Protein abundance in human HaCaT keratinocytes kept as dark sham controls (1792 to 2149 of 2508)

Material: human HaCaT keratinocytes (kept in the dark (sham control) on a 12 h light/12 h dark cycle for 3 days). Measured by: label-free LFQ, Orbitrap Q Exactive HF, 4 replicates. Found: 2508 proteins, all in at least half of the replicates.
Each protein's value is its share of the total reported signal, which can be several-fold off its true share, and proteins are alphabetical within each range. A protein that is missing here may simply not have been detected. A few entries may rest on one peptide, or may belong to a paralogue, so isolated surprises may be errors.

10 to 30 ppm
- ABRAXAS2
- ACACA
- ADPRS
- AFG3L2
- AGRN
- AKAP13
- ALAD
- ANAPC7
- AP1M2
- AP3M1
- AP3S1
- ARFIP1
- ARIH1
- ATG3
- ATP2B4/ATP2B1
- ATP5MF
- ATP6V1G1
- ATP6V1H
- B0AZS5, Kinesin-like protein
- B7Z653, cDNA FLJ61657, highly similar to Band 4.1-like protein 1
- BAD
- BAIAP2L1
- BID
- BLMH
- BMS1
- BPHL
- BRK1
- C8orf82
- CAB39
- CASK
- CBFB
- CCDC22
- CCDC47
- CD151
- CD2AP
- CD2BP2
- CDC42BPB
- CDC42EP1
- CDK5
- CEBPZ
- CERT1
- CFAP20
- CFL2
- CHMP1B
- CHMP3
- CHMP5
- CLIP2
- CLNS1A
- CLPB
- CMAS
- CNOT1
- COA6
- COA7
- COBLL1
- CORO2A
- COX17
- CPSF1
- CUL4A
- DAG1
- DDB2
- DDX20
- DDX47
- DDX54
- DDX56
- DHRS7
- DNTTIP2
- DRAP1
- DST
- DUSP3
- EIF2B2
- ELAC2
- EMC2
- ENAH
- EPS15L1
- ESF1
- EXOC3
- EXOC6B
- EXOC7
- EXOSC1
- EXOSC10
- F3
- FADD
- FAF2
- FAM83B
- FKBP8
- FKBP9
- FNTA
- FTO
- GALNT2
- GBA
- GFPT1
- GFUS
- GIGYF2
- GMFB
- GNPNAT1
- GNS
- GPKOW
- GRHL2
- GRN
- GRSF1
- GSDME
- GSK3B
- GUK1
- H3-7/H3-5
- HAT1
- HDAC2
- HERC4
- HIKESHI
- HMGCS1
- HMGN4
- HMOX2
- HOOK3
- HSP90AB2P
- IDH2
- IFIT3
- IGF2R
- ILKAP
- IRF2BP1
- ISOC2
- KIAA1217
- KLC4
- KLHDC4
- L3HYPDH
- LAMTOR4
- LAMTOR5
- LANCL1
- LAS1L
- LIG3
- LRSAM1
- LSM14B
- LSM8
- LZTFL1
- MACF1
- MACROD1
- MAD1L1
- MANF
- MAOA
- MAP7
- MAPRE2
- MBNL2
- MBOAT7
- MCAT
- MCC
- MFAP1
- MFN1
- MGMT
- MIPEP
- MMP14
- MMS19
- MOCS3
- MRPL1
- MRPL11
- MRPL13
- MRPL16
- MRPL18
- MRPL19
- MRPL23
- MRPL24
- MRPL3
- MRPL4
- MRPL44
- MRPS23
- MRPS26
- MRPS27
- MRPS30
- MRPS31
- MRPS6
- MTX2
- NCBP3
- NDRG3
- NDUFA13
- NDUFA2
- NDUFS7
- NDUFS8
- NELFA
- NELFB
- NELFE
- NHSL3
- NLN
- NOB1
- NOC2L
- NOC3L
- NOL7
- NOP53
- NPEPL1
- NR2C2AP
- NRBP1
- NSA2
- NSDHL
- NSF
- NSRP1
- NT5C
- NTMT1
- NUDCD2
- NUDT2
- NUP107
- NUP50
- NUP54
- NUP85
- NXF1
- OGFR
- PAF1
- PAPSS1
- PARVA
- PAWR
- PC
- PDCD11
- PEF1
- PELO
- PEX19
- PHLDA1
- PHLDB2
- PLEKHA1
- POF1B
- POLDIP2
- POLR1C
- POLR2C
- POLR2D
- PPCS
- PPID
- PPP2R1B
- PPP2R5A
- PPWD1
- PRKAA1
- PRMT3
- PRPF3
- PRPF31
- PTRH1
- PTRH2
- PUM1
- PUS1
- PYCR2
- Q86U75
- QTRT1
- RAB10
- RAB21
- RAB32
- RAB3GAP1
- RABGAP1
- RABL6
- RAD21
- RAD23A
- RALA
- RAP1B
- RBM22
- RBMXL1
- RBX1
- RIC8A
- RIDA
- ROCK1
- ROCK2
- RPE/RPEL1
- RPS6KA3
- RRP9
- RTKN
- RUFY1
- RXRA/RXRG
- SCAMP2
- SCAMP3
- SEC22B
- SEC24B
- SEH1L
- SERPINB1
- SERPINB2
- SLC16A1
- SLC25A12
- SLC30A7
- SLC38A1
- SLC4A1AP
- SMAD2
- SMAD3/SMAD9
- SMARCA4
- SMARCD2
- SMN1
- SMNDC1
- SNRPA
- SNTB2
- SNX3
- SOD1
- SPAG7
- SPIN1
- SPINT1
- SPRYD4
- SPTLC1
- SRP19
- SRPRB
- SRR
- SSBP1
- SSU72
- STAM
- STAT1
- STAT6
- STK38
- STX5
- STXBP3
- SUPT6H
- SUPV3L1
- SURF2
- SYK
- TACO1
- TAGLN
- TARS2
- TBRG4
- TFAP2D
- TFCP2/TFCP2L1
- THOC3
- THOC5
- TIMM8B
- TKFC
- TM9SF2
- TMA7/TMA7B
- TMCO1
- TNS4
- TOR1AIP2
- TPMT
- TPP1
- TRAPPC3
- TRIM47
- TRIM56
- TRIP13
- TRMT5
- TSR1
- TSR2
- TUBG2/TUBG1
- TUT7
- TXNDC9
- TYMP
- UAP1
- UBA3
- UBE2K
- UBE2V2
- UROD
- USP10
- USP39
- UTP14A
- UTP18
- UTRN
- VAC14
- VAMP3
- VCPIP1
- VPS26B
- VRK1
- WDR26
- WDR36
- WDR44
- WTAP
- XPO5
- XPO7
- XRN1
- YKT6
- ZC3H11A
- ZC3H15
- ZC3H18
- ZFP91
- ZMAT2
- ZNF185
- ZNF622
- ZPR1